Proteins in laser-captured tail tendon bundles of embryonic day 12.5 mouse embryos [1-232 of 2327]

Tail tendon bundles were cut by laser capture microdissection from formalin-fixed sections of C57BL/6 mouse embryos at embryonic day 12.5. At this stage the tendon primordium is cellular, and ordered bundles of collagen fibrils have not yet formed; they appear between E13.5 and E14.5. Proteins were extracted with hot detergent, urea and ultrasonication to recover as much material as possible from the small captured volume.

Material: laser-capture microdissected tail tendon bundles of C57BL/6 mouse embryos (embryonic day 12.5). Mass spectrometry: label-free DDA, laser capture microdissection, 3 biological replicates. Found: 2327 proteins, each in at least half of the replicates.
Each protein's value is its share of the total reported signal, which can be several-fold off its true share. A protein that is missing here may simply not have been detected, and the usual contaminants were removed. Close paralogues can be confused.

rank	gene name	description	share (%)	detected in
1	H4c1	Histone H4	6.3	3/3
2	Actb	Actin, cytoplasmic 1	5.2	3/3
3	Hist1h2bp/H2bc4/H2bc18/…	Histone H2B type 1-P	3.1	3/3
4	H2ac20/Hist2h2aa1	Histone H2A type 2-C	2.6	3/3
5	Eef1a1	Elongation factor 1-alpha 1	2.4	3/3
6	Tuba1a/Tuba3a	Tubulin alpha-1A chain	2.4	3/3
7	H3-3a/H3c2/H3c1/…	Histone H3.3	2.4	3/3
8	Hspa8	Heat shock cognate 71 kDa protein	2	3/3
9	Hsp90ab1	Heat shock protein HSP 90-beta	2	3/3
10	Tubb4b	Tubulin beta-4B chain	1.7	3/3
11	Gapdh	Glyceraldehyde-3-phosphate dehydrogenase	1.3	3/3
12	Eno1	Alpha-enolase	1.3	3/3
13	Rps27a/Uba52/Ubb/…	Ubiquitin-ribosomal protein eS31 fusion protein	1	3/3
14	Vim	Vimentin	0.99	3/3
15	Pkm	Pyruvate kinase PKM	0.99	3/3
16	Plin3	Perilipin-3	0.91	3/3
17	Eef2	Elongation factor 2	0.66	3/3
18	Eif4a1	Eukaryotic initiation factor 4A-I	0.58	3/3
19	Ppia	Peptidyl-prolyl cis-trans isomerase A	0.58	3/3
20	H1-4	Histone H1.4	0.54	3/3
21	Hnrnpk	Heterogeneous nuclear ribonucleoprotein K	0.53	3/3
22	Atp5f1b	ATP synthase F(1) complex catalytic subunit beta, mitochondrial	0.49	3/3
23	Tubb2b	Tubulin beta-2B chain	0.47	3/3
24	Tubb5	Tubulin beta-5 chain	0.47	3/3
25	Hspa5	Endoplasmic reticulum chaperone BiP	0.46	3/3
26	Lmnb1	Lamin-B1	0.45	3/3
27	Ldha	L-lactate dehydrogenase A chain	0.42	3/3
28	Atp5f1a	ATP synthase F(1) complex subunit alpha, mitochondrial	0.42	3/3
29	Myh3	Myosin-3	0.41	3/3
30	Hspd1	60 kDa heat shock protein, mitochondrial	0.4	3/3
31	Serpinh1	Serpin H1	0.4	3/3
32	Hnrnpa2b1	Heterogeneous nuclear ribonucleoproteins A2/B1	0.4	3/3
33	Hnrnpu	Heterogeneous nuclear ribonucleoprotein U	0.4	3/3
34	Pgk1	Phosphoglycerate kinase 1	0.38	3/3
35	Ywhae	14-3-3 protein epsilon	0.38	3/3
36	Pdia3	Protein disulfide-isomerase A3	0.38	3/3
37	Hsp90b1	Endoplasmin	0.37	3/3
38	Flna	Filamin-A	0.37	3/3
39	Aldoa	Fructose-bisphosphate aldolase A	0.35	3/3
40	Ncl	Nucleolin	0.35	3/3
41	Myh10	Myosin-10	0.35	3/3
42	Rack1	Small ribosomal subunit protein RACK1	0.34	3/3
43	Actc1/Acta2/Actg2	Actin, alpha cardiac muscle 1	0.33	3/3
44	Vcp	Transitional endoplasmic reticulum ATPase	0.32	3/3
45	Rps3	Small ribosomal subunit protein uS3	0.31	3/3
46	Hsp90aa1	Heat shock protein HSP 90-alpha	0.3	3/3
47	Hnrnpa1	Heterogeneous nuclear ribonucleoprotein A1	0.29	3/3
48	Cct8	T-complex protein 1 subunit theta	0.29	3/3
49	Rps9	Small ribosomal subunit protein uS4	0.29	3/3
50	Nme2	Nucleoside diphosphate kinase B	0.29	3/3
51	Rpsa	Small ribosomal subunit protein uS2	0.28	3/3
52	Hnrnpm	Heterogeneous nuclear ribonucleoprotein M	0.27	3/3
53	Rps16	Small ribosomal subunit protein uS9	0.27	3/3
54	Fscn1	Fascin	0.27	3/3
55	Ddx5	Probable ATP-dependent RNA helicase DDX5	0.27	3/3
56	Npm1	Nucleophosmin	0.26	3/3
57	Rpl13	Large ribosomal subunit protein eL13	0.26	3/3
58	Rpl18	Large ribosomal subunit protein eL18	0.25	3/3
59	Dync1h1	Cytoplasmic dynein 1 heavy chain 1	0.25	3/3
60	Prdx2	Peroxiredoxin-2	0.25	3/3
61	Cltc	Clathrin heavy chain 1	0.25	3/3
62	Slc25a4	ADP/ATP translocase 1	0.24	3/3
63	Prdx1	Peroxiredoxin-1	0.24	3/3
64	Rps18	Small ribosomal subunit protein uS13	0.23	3/3
65	Dsp	Desmoplakin	0.23	3/3
66	Eef1g	Elongation factor 1-gamma	0.23	3/3
67	Hnrnpa3	Heterogeneous nuclear ribonucleoprotein A3	0.22	3/3
68	Ddx39b	Spliceosome RNA helicase Ddx39b	0.22	3/3
69	Hnrnph1	Heterogeneous nuclear ribonucleoprotein H	0.22	3/3
70	Cct3	T-complex protein 1 subunit gamma	0.22	3/3
71	P4hb	Protein disulfide-isomerase	0.22	3/3
72	Hba	Hemoglobin subunit alpha	0.21	3/3
73	Tcp1	T-complex protein 1 subunit alpha	0.21	3/3
74	Nefm	Neurofilament medium polypeptide	0.21	2/3
75	Dpysl2	Dihydropyrimidinase-related protein 2	0.21	3/3
76	Ran	GTP-binding nuclear protein Ran	0.21	3/3
77	Fasn	Fatty acid synthase	0.2	3/3
78	Sfpq	Splicing factor, proline- and glutamine-rich	0.2	3/3
79	Tkt	Transketolase	0.2	3/3
80	Nono	Non-POU domain-containing octamer-binding protein	0.19	3/3
81	Rpl4	Large ribosomal subunit protein uL4	0.19	3/3
82	Myh9	Myosin-9	0.19	3/3
83	Cfl1	Cofilin-1	0.19	3/3
84	Cct7	T-complex protein 1 subunit eta	0.19	3/3
85	Cct4	T-complex protein 1 subunit delta	0.19	3/3
86	Cct6a	T-complex protein 1 subunit zeta	0.19	3/3
87	Cct2	T-complex protein 1 subunit beta	0.18	3/3
88	Tpm2	Tropomyosin beta chain	0.18	3/3
89	Dhx9	ATP-dependent RNA helicase A	0.18	3/3
90	Hbz	Hemoglobin subunit zeta	0.18	3/3
91	Rplp0	Large ribosomal subunit protein uL10	0.18	3/3
92	H1-5	Histone H1.5	0.17	3/3
93	Rpl7	Large ribosomal subunit protein uL30	0.17	3/3
94	Eef1d	Elongation factor 1-delta	0.17	3/3
95	Rpl7a	Large ribosomal subunit protein eL8	0.17	3/3
96	Rps4x	Small ribosomal subunit protein eS4	0.16	3/3
97	Hbb-y	Globin b1	0.16	3/3
98	Pabpc1	Polyadenylate-binding protein 1	0.16	3/3
99	Ywhaz	14-3-3 protein zeta/delta	0.15	3/3
100	Rps8	Small ribosomal subunit protein eS8	0.15	3/3
101	Ina	Alpha-internexin	0.15	3/3
102	Rps3a	Small ribosomal subunit protein eS1	0.15	3/3
103	Pfn1	Profilin-1	0.15	3/3
104	Gdi2	Rab GDP dissociation inhibitor beta	0.15	3/3
105	Hspa9	Stress-70 protein, mitochondrial	0.15	3/3
106	Rpl6	Large ribosomal subunit protein eL6	0.15	3/3
107	Set	Protein SET	0.14	3/3
108	Trim28	Transcription intermediary factor 1-beta	0.14	3/3
109	Hnrnpa0	Heterogeneous nuclear ribonucleoprotein A0	0.14	3/3
110	Got2	Aspartate aminotransferase, mitochondrial	0.14	3/3
111	Pdlim4	PDZ and LIM domain protein 4	0.14	3/3
112	Rps2	Small ribosomal subunit protein uS5	0.14	3/3
113	Afp	Alpha-fetoprotein	0.14	3/3
114	Uba1	Ubiquitin-like modifier-activating enzyme 1	0.14	3/3
115	Stip1	Stress-induced-phosphoprotein 1	0.14	3/3
116	Anxa6	Annexin A6	0.13	3/3
117	Mdh2	Malate dehydrogenase, mitochondrial	0.13	3/3
118	H1-2	Histone H1.2	0.13	3/3
119	Rpl15	Large ribosomal subunit protein eL15	0.13	3/3
120	Actn4	Alpha-actinin-4	0.13	3/3
121	Nefl	Neurofilament light polypeptide	0.13	2/3
122	Stmn1	Stathmin	0.13	3/3
123	Tpi1	Triosephosphate isomerase	0.13	3/3
124	Flnc	Filamin-C	0.13	3/3
125	Pdia4	Protein disulfide-isomerase A4	0.13	3/3
126	Cct5	T-complex protein 1 subunit epsilon	0.13	3/3
127	Fn1	Fibronectin	0.12	3/3
128	Rpl14	Large ribosomal subunit protein eL14	0.12	3/3
129	Calr	Calreticulin	0.12	3/3
130	Rps13	Small ribosomal subunit protein uS15	0.12	3/3
131	Prdx4	Peroxiredoxin-4	0.12	3/3
132	Tpm3	Tropomyosin 3, gamma	0.12	3/3
133	Kpnb1	Importin subunit beta-1	0.12	3/3
134	Jup	Junction plakoglobin	0.11	3/3
135	Xpo6	Exportin-6	0.11	3/3
136	Rps19	Small ribosomal subunit protein eS19	0.11	3/3
137	Nedd4	E3 ubiquitin-protein ligase NEDD4	0.11	3/3
138	Sptbn1	Spectrin beta chain, non-erythrocytic 1	0.11	3/3
139	Pgam1	Phosphoglycerate mutase 1	0.11	3/3
140	Ahcy	Adenosylhomocysteinase	0.11	3/3
141	Vcl	Vinculin	0.11	3/3
142	Sptan1	Spectrin alpha chain, non-erythrocytic 1	0.11	3/3
143	Pcbp2	Poly(rC)-binding protein 2	0.11	3/3
144	Map1b	Microtubule-associated protein 1B	0.11	3/3
145	Rps25	Small ribosomal subunit protein eS25	0.11	3/3
146	Rps15a	Small ribosomal subunit protein uS8	0.11	3/3
147	Prmt1	Protein arginine N-methyltransferase 1	0.11	3/3
148	Rpl12	Large ribosomal subunit protein uL11	0.11	3/3
149	Rpl8	Large ribosomal subunit protein uL2	0.11	3/3
150	Rpl23a	Large ribosomal subunit protein uL23	0.11	3/3
151	Hnrnpf	Heterogeneous nuclear ribonucleoprotein F	0.1	3/3
152	H2az2/H2az1	Histone H2A.V	0.1	3/3
153	Hspa4	Heat shock 70 kDa protein 4	0.1	3/3
154	Arf1/Arf3/Arf2	ADP-ribosylation factor 1	0.1	3/3
155	Slc25a5	ADP/ATP translocase 2	0.099	3/3
156	Pdia6	Protein disulfide-isomerase A6	0.099	3/3
157	Fkbp4	Peptidyl-prolyl cis-trans isomerase FKBP4	0.098	3/3
158	Ptbp1	Polypyrimidine tract-binding protein 1	0.098	3/3
159	Hnrnpl	Heterogeneous nuclear ribonucleoprotein L	0.097	3/3
160	Pcbp1	Poly(rC)-binding protein 1	0.096	3/3
161	Nes	Nestin	0.095	3/3
162	Ddx3x/D1Pas1	ATP-dependent RNA helicase DDX3X	0.095	3/3
163	Rpl13a	Large ribosomal subunit protein uL13	0.094	3/3
164	Actn2	Alpha-actinin-2	0.093	3/3
165	Vdac1	Non-selective voltage-gated ion channel VDAC1	0.092	3/3
166	Hnrnpc	Heterogeneous nuclear ribonucleoproteins C1/C2	0.092	3/3
167	Rps5	Small ribosomal subunit protein uS7	0.092	3/3
168	Arhgdia	Rho GDP-dissociation inhibitor 1	0.092	3/3
169	Matr3	Matrin-3	0.091	3/3
170	Prpf8	Pre-mRNA-processing-splicing factor 8	0.091	3/3
171	Snd1	Staphylococcal nuclease domain-containing protein 1	0.09	3/3
172	Hmgb1	High mobility group protein B1	0.089	3/3
173	Msn	Moesin	0.089	3/3
174	Nap1l1	Nucleosome assembly protein 1-like 1	0.089	3/3
175	Ppib	Peptidyl-prolyl cis-trans isomerase B	0.088	3/3
176	Igf2bp1	Insulin-like growth factor 2 mRNA-binding protein 1	0.087	3/3
177	Ttn	Titin	0.087	3/3
178	H1-1	Histone H1.1	0.086	3/3
179	Rpl10a	Large ribosomal subunit protein uL1	0.086	3/3
180	Fubp1	Far upstream element-binding protein 1	0.086	3/3
181	Rps12	Small ribosomal subunit protein eS12	0.086	3/3
182	Eif3a	Eukaryotic translation initiation factor 3 subunit A	0.084	3/3
183	Srsf7	Serine/arginine-rich splicing factor 7	0.083	3/3
184	Mcm6	DNA replication licensing factor MCM6	0.083	3/3
185	Rbbp4	Histone-binding protein RBBP4	0.082	3/3
186	Rpl11	Large ribosomal subunit protein uL5	0.082	3/3
187	Elavl1	ELAV-like protein 1	0.081	3/3
188	Khsrp	Far upstream element-binding protein 2	0.081	3/3
189	Igf2r	Cation-independent mannose-6-phosphate receptor	0.081	3/3
190	Rps26	Small ribosomal subunit protein eS26	0.08	3/3
191	Ganab	Neutral alpha-glucosidase AB	0.079	3/3
192	Fgg	Fibrinogen gamma chain	0.078	2/3
193	Psmd3	26S proteasome non-ATPase regulatory subunit 3	0.078	3/3
194	Anxa2	Annexin A2	0.078	3/3
195	Canx	Calnexin	0.078	3/3
196	Phb2	Prohibitin-2	0.078	3/3
197	Calm3/Calm2/Calm1	Calmodulin-3	0.077	3/3
198	Sf3b3	Splicing factor 3B subunit 3	0.077	3/3
199	Dpysl3	Dihydropyrimidinase-like 3	0.076	3/3
200	Rplp2	Large ribosomal subunit protein P2	0.076	3/3
201	Cand1	Cullin-associated NEDD8-dissociated protein 1	0.076	3/3
202	Chd4	Chromodomain-helicase-DNA-binding protein 4	0.075	3/3
203	Dbn1	Drebrin	0.074	3/3
204	Col3a1	Collagen alpha-1(III) chain	0.074	3/3
205	Hspe1	10 kDa heat shock protein, mitochondrial	0.074	3/3
206	Snrnp200	U5 small nuclear ribonucleoprotein 200 kDa helicase	0.074	3/3
207	Hnrnpd	Heterogeneous nuclear ribonucleoprotein D0	0.074	3/3
208	Hnrnpr	Heterogeneous nuclear ribonucleoprotein Q	0.074	3/3
209	Srsf1	Serine/arginine-rich splicing factor 1	0.074	3/3
210	Slc25a3	Solute carrier family 25 member 3	0.073	3/3
211	Vars1	Valine--tRNA ligase	0.073	3/3
212	Tuba1b	Tubulin alpha-1B chain	0.073	3/3
213	Cad	Multifunctional protein CAD	0.073	3/3
214	Aco2	Aconitate hydratase, mitochondrial	0.072	3/3
215	Nasp	Nuclear autoantigenic sperm protein	0.072	3/3
216	Pebp1	Phosphatidylethanolamine-binding protein 1	0.072	3/3
217	Col1a1	Collagen alpha-1(I) chain	0.071	3/3
218	Cbx3	Chromobox protein homolog 3	0.071	3/3
219	Psmd2	26S proteasome non-ATPase regulatory subunit 2	0.071	3/3
220	Ddb1	DNA damage-binding protein 1	0.07	3/3
221	Acly	ATP-citrate synthase	0.07	3/3
222	Tln1	Talin-1	0.07	3/3
223	Eif4a3	Eukaryotic initiation factor 4A-III	0.07	3/3
224	Pa2g4	Proliferation-associated protein 2G4	0.07	3/3
225	Rpl27	Large ribosomal subunit protein eL27	0.07	3/3
226	Xpo1	Exportin-1	0.069	3/3
227	Rpl31	Large ribosomal subunit protein eL31	0.069	3/3
228	Eif4g1	Eukaryotic translation initiation factor 4, gamma 1	0.069	3/3
229	Rps11	Small ribosomal subunit protein uS17	0.068	3/3
230	Rps14	Small ribosomal subunit protein uS11	0.068	3/3
231	St13	Hsc70-interacting protein	0.068	3/3
232	Rbmxl1	RNA binding motif protein, X-linked-like-1	0.067	3/3

The top of the list is histones, actin and tubulin, translation factors, chaperones and glycolytic enzymes, which is typical of a tissue made mostly of cells. Fibrillar collagens are not among the highest-ranked proteins, although the collagen chaperone Serpin H1 is. Embryonic myosin (Myh3) and troponin I suggest that some neighbouring muscle was captured along with the tendon.